**Rfx1 – MHC class II regulatory factor RFX1 in Mus musculus**

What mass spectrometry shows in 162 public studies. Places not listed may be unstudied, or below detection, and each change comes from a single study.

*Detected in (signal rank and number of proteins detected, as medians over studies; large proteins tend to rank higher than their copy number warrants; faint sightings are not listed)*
• spinal cord macrophages [no. 2300 of 8400 (1 study)]
• B cells [no. 2000 of 6000 (3 studies, 1700 to 2100)]
• Th17 cells [no. 2000 of 6000 (1 study)]
• lymph node T cells [no. 2200 of 7000 (1 study)]
• spleen B cells [no. 2100 of 5900 (2 studies)]
• naive CD8+ T cells [no. 2000 of 4700 (2 studies)]
• CD4+ T cells [no. 2400 of 7100 (7 studies, 2000 to 3600)]
• microglia [no. 2500 of 7000 (5 studies, 620 to 4100)]
• natural killer cells [no. 2100 of 4600 (1 study)]
• activated B cells [no. 2900 of 7800 (2 studies, 2500 to 3200)]
• naive CD4+ T cells [no. 2200 of 4500 (1 study)]
• intestinal crypts [no. 2100 of 4100 (1 study)]
• hepatoma cells [no. 3100 of 8600 (1 study)]
• round spermatids [no. 2800 of 7000 (1 study)]
• T cells [no. 2800 of 6800 (2 studies, 2100 to 3600)]
• colon epithelium (Mus musculus with Citrobacter rodentium) [no. 2800 of 6300 (1 study)]
• pancreas [no. 3100 of 7900 (1 study)]
• CD8+ T cells [no. 3000 of 6700 (9 studies, middle half 2600 to 3500)]
• MutuDC cells [no. 2900 of 6400 (1 study)]
• primary neurons [no. 3500 of 9200 (1 study)]
• C2C12 cells [no. 3200 of 7200 (1 study)]
• spinal cord stem cell cultures [no. 2700 of 4900 (1 study)]
• brain endothelial cells [no. 3300 of 7200 (1 study)]
• bone marrow pro/pre-B cells [no. 2500 of 4200 (1 study)]
• LLC cells [no. 2900 of 5500 (1 study)]
• pluripotent stem cells [no. 3300 of 7000 (1 study)]
• spermatogonia [no. 3100 of 5900 (2 studies, 3000 to 3200)]
• fibroblasts [no. 2800 of 4800 (1 study)]
• marginal zone B cells [no. 2800 of 4900 (1 study)]
• splenic marginal zone B cells [no. 2900 of 4900 (1 study)]
• blood myeloid cells [no. 3200 of 6000 (1 study)]
• glomeruli [no. 4100 of 9700 (1 study)]
• embryonic stem cells [no. 3000 of 5200 (17 studies, middle half 2600 to 3300)]
• posterior presomitic mesoderm [no. 3700 of 7400 (1 study)]
• testis [no. 4200 of 9600 (2 studies, 2800 to 5600)]
• spermatocytes [no. 3600 of 7000 (1 study)]
• anterior presomitic mesoderm [no. 3700 of 7500 (1 study)]
• cytotoxic T cells [no. 3500 of 6600 (5 studies, 2900 to 3700)]
• AML cells [no. 3200 of 5600 (1 study)]
• NIH-3T3 cells [no. 3600 of 6800 (3 studies, 3200 to 3700)]
• muscle stem cells [no. 3400 of 5900 (2 studies, 2600 to 4200)]
• thymus [no. 3900 of 7900 (2 studies, 3900 to 4000)]
• LM3 cells [no. 3400 of 5800 (1 study)]
• ileum [no. 3500 of 6100 (1 study)]
• spleen [no. 4100 of 8100 (5 studies, 3600 to 6000)]
• somites [no. 4000 of 7500 (1 study)]
• mini-oocytes [no. 3600 of 6000 (1 study)]
• embryonic fibroblasts [no. 3800 of 6800 (9 studies, middle half 3200 to 4100)]
• Hepa 1-6 cells [no. 4100 of 7800 (1 study)]
• liver [no. 3600 of 6100 (4 studies, 1800 to 6000)]
• preosteoclasts [no. 3500 of 5600 (1 study)]
• neural retina [no. 3700 of 6200 (2 studies, 3600 to 3900)]
• peritoneal mast cells [no. 3200 of 4700 (1 study)]
• B16-F10 cells [no. 4100 of 7400 (1 study)]
• ML-1 cells [no. 4000 of 7000 (1 study)]
• Th2 cells [no. 4000 of 7200 (2 studies, 3600 to 4500)]
• distal colon [no. 3700 of 6000 (1 study)]
• liver sinusoidal endothelial cells [no. 3800 of 6500 (1 study)]
• kidney glomerulus [no. 4500 of 8800 (1 study)]
• IMG microglial cells [no. 4300 of 7700 (2 studies, 4000 to 4500)]
• thoracic aorta [no. 4400 of 7900 (1 study)]
• proximal colon [no. 3800 of 5900 (1 study)]
• Ba/F3 cells [no. 3800 of 5700 (1 study)]
• BMA3.1A7 cells [no. 3700 of 5500 (1 study)]
• colon epithelial cells [no. 4300 of 7300 (2 studies, 4100 to 4400)]
• retina [no. 4400 of 7500 (2 studies, 3600 to 5100)]
• skin fibroblasts [no. 3700 of 5400 (1 study)]
• hippocampal neurons [no. 4500 of 8000 (1 study)]
• bone marrow-derived macrophages [no. 4400 of 7200 (2 studies, 4300 to 4500)]
• blood progenitor cells [no. 4700 of 8300 (1 study)]
• kidney [no. 5000 of 9000 (2 studies, 4600 to 5300)]
• embryo [no. 4000 of 5700 (1 study)]
• lung [no. 4700 of 8000 (4 studies, 3600 to 5100)]
• BV-2 cells [no. 4500 of 7100 (2 studies, 4100 to 4800)]
• ovary [no. 4700 of 7900 (1 study)]
• γδT17 cells [no. 4100 of 6100 (1 study)]
• tenocytes [no. 4200 of 6200 (1 study)]
• forearm bone [no. 4300 of 6400 (1 study)]
• embryo head [no. 4600 of 7400 (1 study)]
• cortical neurons [no. 4700 of 7700 (2 studies, 4000 to 5500)]
• small intestine [no. 4500 of 6900 (1 study)]
• pancreatic cancer cells [no. 4700 of 7100 (1 study)]
• forebrain [no. 4900 of 7600 (1 study)]
• lung fibroblasts [no. 4800 of 7100 (1 study)]
• bone marrow inflammatory monocytes [no. 4600 of 6700 (1 study)]
• cortex [no. 4700 of 6700 (1 study)]
• peritoneal macrophages [no. 4700 of 6800 (1 study)]
• hippocampus [no. 4800 of 6800 (1 study)]
• colon [no. 5500 of 8800 (1 study)]
• MIN6 cells [no. 5700 of 8300 (1 study)]
• brain [no. 6200 of 9700 (2 studies, 6000 to 6500)]

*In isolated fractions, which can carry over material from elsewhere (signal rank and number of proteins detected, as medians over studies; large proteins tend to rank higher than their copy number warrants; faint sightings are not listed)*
• C2C12 cells, nucleus [no. 980 of 5800 (1 study)]
• embryonic stem cells, nuclear extract [no. 790 of 3800 (1 study)]
• embryonic stem cells, chromatin [no. 1300 of 6100 (2 studies, 770 to 1900)]
• embryonic stem cells, nucleus [no. 1300 of 4900 (2 studies, 910 to 1600)]
• pluripotent stem cells, chromatin [no. 1600 of 5600 (1 study)]

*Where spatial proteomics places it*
• nuclear chromatin [E14TG2a cells]
• chromatin [E14TG2a cells]

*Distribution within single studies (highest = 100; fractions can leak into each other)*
• microglia 100, BV-2 cells 19, cultured microglia 13
• fractions of neural stem cells: nucleus 100, whole 31, cytosol 18

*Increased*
• cytoplasmic fraction of bone marrow cells from INR leukemic mice co-cultured with bone marrow endothelial cells; Compound 27 Elovl1 inhibitor (5 days) vs vehicle: 1.5× (n=3)
• oocyte-like cells (mini-oocytes) induced in culture from mouse embryonic stem cells vs fully grown oocytes collected from ovaries of mice; 4F mini-oocytes (day 21) vs in vivo fully grown oocytes: 2.3× (n=3)
• oocyte-like cells (mini-oocytes) induced in culture from mouse embryonic stem cells vs fully grown oocytes collected from ovaries of mice; 8F mini-oocytes (day 21) vs in vivo fully grown oocytes: 2.1× (n=3)

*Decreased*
• primary B cells from mouse lymph nodes, activated in culture; LPS + IL-4 stimulation vs naive: 2.7× (n=3)
• primary B cells from mouse lymph nodes; activated vs naive: 2.8× (n=3)
• CD19+ B cells sorted from lymph nodes of adult C57BL/6 mice; LPS and IL-4 (24 h) vs naive: 1.8× (n=3)
• B cells purified from lymph nodes of adult C57BL/6 mice; anti-CD40 (40 h) vs naive: 2× (n=3)
• B cells purified from lymph nodes of adult C57BL/6 mice; anti-CD40 + IL-4 (40 h) vs naive: 2.1× (n=3)
• B cells purified from lymph nodes of adult C57BL/6 mice; anti-IgM (40 h) vs naive: 2.7× (n=3)
• B cells purified from lymph nodes of adult C57BL/6 mice; anti-IgM + anti-CD40 (40 h) vs naive: 3× (n=3); this study has 2 more such comparisons
• membrane fraction of bone marrow cells from INR leukemic mice co-cultured with bone marrow endothelial cells; Compound 27 Elovl1 inhibitor (7 days) vs vehicle: 2.4× (n=3)
• sorted CD45-intermediate B220-intermediate IgM-negative pro- and pre-B cell precursors from bone marrow of mice; leukemia with homozygous mutant IL7R vs control pro/pre-B cells: 1.5× (n=3)
• CD8+ T cells from wild-type mice; CD3/CD28 stimulation for 48 h vs not stimulated, Foxk1 knockout: 1.5× (n=4)
• chromatin purified by SPACE from 46C mouse embryonic stem cells; 2i + LIF medium vs serum + LIF medium: 1.7× (n=2)
• mouse embryonic stem cell-derived gastruloids; 120 h vs 0 h: 1.6× (n=3)
• hippocampus of 10-week-old male mice; CMTR1 conditional knockout (Emx1-Cre) vs wild type: 1.4× (n=4)
• kidney of C57BL/6J mice; 4 weeks vs 1 week of age: 2.9× (n=10)
• cultured primary mouse mast cells; IL-4 and IL-33 vs untreated: 1.9× (n=4)
• cultured primary mouse mast cells; IgE, IL-4 and IL-33 vs untreated: 1.5× (n=4)

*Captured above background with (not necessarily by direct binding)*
• nuclear extracts of mouse embryonic stem cells incubated with beads; Klf2 pull-down vs control pull-down: quantified only in Klf2 pull-down (n=2, technical repeats)
• streptavidin pull-downs from mouse embryonic stem cells stably expressing BirA* fusion proteins; BirA*-LSD1 pull-down vs BirA*-NLS, before retinoic acid: 2.1× (n=4)
• streptavidin pull-downs from mouse embryonic stem cells stably expressing BirA* fusion proteins; BirA*-LSD1 pull-down vs BirA*-NLS, retinoic acid for 66 h: 2.4× (n=4)
• ChIP pull-downs of crosslinked chromatin from mouse R1E embryonic stem cells; TRF2 ChIP vs IgG ChIP: 28× (n=4)
• acyl-biotin exchange pull-downs from immortalized mouse bone marrow-derived macrophages; hydroxylamine-treated vs no-hydroxylamine control, untreated cells: quantified only in untreated HA+ (n=3)
• acyl-biotin exchange pull-downs from immortalized mouse bone marrow-derived macrophages; hydroxylamine-treated vs no-hydroxylamine control, LPS-stimulated cells: quantified only in LPS HA+ (n=3)
• ChIP pull-downs of crosslinked chromatin from mouse liver; TRF2 ChIP vs IgG ChIP: quantified only in TRF2 ChIP (n=4)

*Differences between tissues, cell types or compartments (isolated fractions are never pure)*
• Mus musculus; kidney vs brain: 1.3× higher (n=2)
• mouse neural stem cells; nucleus vs whole cell input: 3.3× higher (n=4)
• mouse neural stem cells; nucleus vs cytosol: 5.7× higher (n=4)

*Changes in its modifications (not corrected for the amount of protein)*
• S152 phosphorylation (P48377): 3T3-L1 adipocytes differentiated in culture from fibroblasts; BCNU and auranofin (2 h) vs untreated, both stimulated with insulin: 2.6× higher (n=4)
• S152 phosphorylation (P48377): mouse embryonic stem cells (E14TG2a) differentiated towards epiblast-like cells; 72 h of epiblast-like cell induction vs untreated: 3.1× lower (n=4)
• S175 phosphorylation (P48377): mouse 3T3-L1 adipocytes differentiated in culture; insulin (100 nM, 10 min) vs no insulin, in control cells: quantified only in control insulin (n=6)
• S175 phosphorylation (P48377): mouse 3T3-L1 adipocytes differentiated in culture; insulin (100 nM, 10 min) vs no insulin, in dexamethasone-treated cells: quantified only in dex insulin (n=4)
• S175 phosphorylation (P48377): mouse 3T3-L1 adipocytes differentiated in culture; insulin (100 nM, 10 min) vs no insulin, in MPQ-treated cells: quantified only in MPQ insulin (n=4)
• T168 phosphorylation (P48377): mouse 3T3-L1 adipocytes differentiated in culture; chronic insulin vs untreated, both insulin-stimulated: 10× lower (n=4)
• T168 phosphorylation (P48377): mouse 3T3-L1 adipocytes differentiated in culture; TNF vs untreated, both insulin-stimulated: 2.2× lower (n=4)
• T168 phosphorylation (P48377): mouse Ba/F3 pro-B cells expressing JAK2; JAK2 V617F vs wild-type JAK2, both untreated: quantified only in V617F untreated (n=4)